## NOSTRIN Nostrin, Homo sapiens

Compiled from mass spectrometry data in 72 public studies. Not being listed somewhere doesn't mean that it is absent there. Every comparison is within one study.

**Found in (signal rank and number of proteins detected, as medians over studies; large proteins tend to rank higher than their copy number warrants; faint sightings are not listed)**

- interventricular septum — #860 of 5400 (1 study)
- dental pulp stem cells — #1100 of 4400 (1 study)
- myocardium — #1900 of 6000 (1 study)
- liver sinusoidal endothelial cells — #2100 of 6800 (1 study)
- K562 cells — #2400 of 7300 (9 studies, middle half 1400 to 3100)
- lung — #2600 of 8300 (2 studies, 2200 to 3000)
- hESC-derived organoids — #2500 of 7200 (1 study)
- kidney — #1800 of 3000 (1 study)
- H460 cells — #3000 of 6500 (1 study)
- synovial membrane — #3200 of 7000 (1 study)
- colorectal cancer organoids — #3100 of 6200 (1 study)
- pancreas — #3200 of 6200 (1 study)
- exocrine pancreas — #3400 of 6700 (1 study)
- adrenal gland — #3300 of 6300 (1 study)
- A549 cells (Homo sapiens with Influenza A virus) — #3900 of 8800 (2 studies, 3600 to 4200)
- GP2d cells — #3400 of 6200 (1 study)
- thoracic aorta — #3600 of 6800 (1 study)
- NALM-6 cells — #3900 of 8100 (1 study)
- SW480 cells — #4100 of 8500 (1 study)
- A549 cells — #3900 of 7900 (7 studies, 3600 to 6100)
- A549 cells (Homo sapiens with Simian adenovirus Y25 with Severe acute respiratory syndrome coronavirus 2) — #3500 of 6400 (1 study)
- transplanted colon organoids — #3600 of 6700 (1 study)
- colorectal tumor — #4000 of 8000 (2 studies, 2400 to 5600)
- pancreatic islets — #3100 of 4700 (1 study)
- mammary xenograft tumor (Homo sapiens with Mus musculus) — #4100 of 8100 (1 study)
- SK-MEL-28 cells — #4900 of 11000 (1 study)
- esophagus — #3700 of 6000 (1 study)
- A549-hACE2 cells (Homo sapiens with Severe acute respiratory syndrome coronavirus 2) — #3900 of 6700 (1 study)
- right atrium — #3500 of 5200 (1 study)
- A549-ACE2 cells (Homo sapiens with Severe acute respiratory syndrome coronavirus 2) — #3900 of 6300 (1 study)
- A549-hACE2 cells — #4000 of 6700 (1 study)
- A549-ACE2 cells — #3900 of 6300 (1 study)
- AsPC-1 cells — #4100 of 6700 (1 study)
- kidney cortex — #4000 of 6200 (1 study)
- intestinal organoid monolayers (Homo sapiens with microbial community) — #4100 of 6300 (1 study)
- HPAC cells — #4000 of 6100 (1 study)
- LS180 cells — #5500 of 11000 (1 study)
- breast — #4500 of 7300 (1 study)
- MDA-MB-468 cells — #5700 of 11000 (1 study)
- BLM cells — #4800 of 7700 (1 study)
- NCI-H2030 cells — #4900 of 7900 (1 study)
- breast tumor — #4600 of 6700 (1 study)
- Huh7 cells — #5600 of 9800 (3 studies, 4700 to 6100)
- LS1034 cells — #5000 of 7900 (1 study)
- colon goblet cells — #4700 of 6800 (1 study)
- SW1463 cells — #5500 of 8600 (1 study)
- endothelial colony forming cells — #5400 of 8300 (1 study)
- colon organoids — #5200 of 7400 (1 study)
- lentoid bodies — #5700 of 8700 (1 study)
- medulloblastoma — #5600 of 8200 (1 study)
- LNCaP cells — #5900 of 8800 (1 study)
- medulloblastoma tumor — #5700 of 8300 (1 study)

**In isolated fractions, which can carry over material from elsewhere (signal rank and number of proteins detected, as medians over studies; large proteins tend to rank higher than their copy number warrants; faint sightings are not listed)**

- COLO 205 cells, extracellular vesicles — #300 of 2100 (1 study)
- K562 cells, lysosomal insoluble fraction — #400 of 3600 (1 study)

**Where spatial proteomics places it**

- nucleus — NCI-H2009 cells

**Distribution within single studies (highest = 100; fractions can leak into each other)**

- stomach cancer cell lines 100, large intestine cancer cell lines 64, endometrium cancer cell lines 46, pancreas cancer cell lines 32, down to central nervous system cancer cell lines 14
- K562 cells 100, BLM cells 24, NCI-H2030 cells 21, LPS141 cells 16, down to SK-MEL-147 cells 14

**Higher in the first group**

- term vs second trimester gestation — extracellular vesicles isolated from human amniotic fluid — 1.8x (n=6)
- colorectal cancer vs adenoma — colorectal carcinoma tissue vs colorectal adenoma tissue — 3.1x (n=30)
- gefitinib-resistant HCC827/GR vs parental HCC827 — human HCC827 lung adenocarcinoma cells — quantified only in GR resistant (n=3)
- day 9 of differentiation vs day 0 iPSCs — human Ff-I01 iPSCs differentiated into hepatocyte-like cells in 2D culture — 3.3x (n=3)
- day 11 of differentiation vs day 0 iPSCs — human Ff-I01 iPSCs differentiated into hepatocyte-like cells in 2D culture — 7.8x (n=3)
- day 13 of differentiation vs day 0 iPSCs — human Ff-I01 iPSCs differentiated into hepatocyte-like cells in 2D culture — 7.2x (n=3)
- day 17 of differentiation vs day 0 iPSCs — human Ff-I01 iPSCs differentiated into hepatocyte-like cells in 2D culture — 3.6x (n=2)
- day 21 of differentiation vs day 0 iPSCs — human Ff-I01 iPSCs differentiated into hepatocyte-like cells in 2D culture — 3.6x (n=3)
- PMA vs untreated, in SNORD127-inactivated cells — human K562 cells with SNORD127 gene inactivated — 3.8x (n=3)
- PMA vs untreated, in SNORD98-inactivated cells — human K562 cells with SNORD98 gene inactivated — 3.6x (n=4)
- PMA vs untreated, in SNORD91A-inactivated cells — human K562 cells with SNORD91A gene inactivated — 2.1x (n=4)

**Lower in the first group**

- ancestral SARS-CoV-2 (7 days) vs UV-inactivated ancestral virus — human Calu-3 lung adenocarcinoma cells — 1.5x (n=3)
- ancestral SARS-CoV-2 (7 days) vs not infected — human Calu-3 lung adenocarcinoma cells — 1.5x (n=3)
- alpha variant SARS-CoV-2 (7 days) vs not infected — human Calu-3 lung adenocarcinoma cells — 1.8x (n=3)
- STIL vs FOXJ1-negative epithelium — laser-microdissected epithelial cells from human fallopian tube lesions and high-grade serous carcinoma — 2x (n=8)
- lung tumor vs normal tumor-adjacent tissue — lung tissue of non-small cell lung cancer patients — 3.8x (n=25)
- squamous cell carcinoma vs adenocarcinoma — early-stage non-small cell lung cancer tumours — 1.7x (n=32)
- large cell carcinoma vs adenocarcinoma — early-stage non-small cell lung cancer tumours — 1.6x (n=22)
- large cell neuroendocrine carcinoma vs adenocarcinoma — early-stage non-small cell lung cancer tumours — 1.6x (n=10)
- reconditioning with whole blood vs decellularized — tissue-engineered human veins — 1.6x (n=15)

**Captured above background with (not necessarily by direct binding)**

- StcE E447D pull-down vs unenriched lysate — StcE E447D mucin pull-downs from human K562 leukemia cell lysate vs human K562 leukemia cell lysate — 22x (n=3)

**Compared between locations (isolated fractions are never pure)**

- cultured fibroblasts vs cultured keratinocytes — Homo sapiens — quantified only in fibroblasts (n=5)
- islets vs exocrine tissue, non-pregnant — Homo sapiens — 1.9x lower (n=6)
- subacromial bursa vs supraspinatus tendon — Homo sapiens — 3.2x higher (n=7)